rpa3 replication protein A in Haloferax volcanii

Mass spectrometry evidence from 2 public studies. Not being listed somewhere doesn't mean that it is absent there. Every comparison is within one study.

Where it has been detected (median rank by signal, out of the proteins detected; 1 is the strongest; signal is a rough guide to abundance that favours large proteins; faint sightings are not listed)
- cultured cells; #170 of 2200 (1 study)

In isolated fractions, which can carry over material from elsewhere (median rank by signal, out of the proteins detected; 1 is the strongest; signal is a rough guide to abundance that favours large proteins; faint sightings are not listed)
- cultured cells, soluble fraction; #370 of 2200 (1 study)
- cultured cells, membranes; #380 of 2200 (1 study)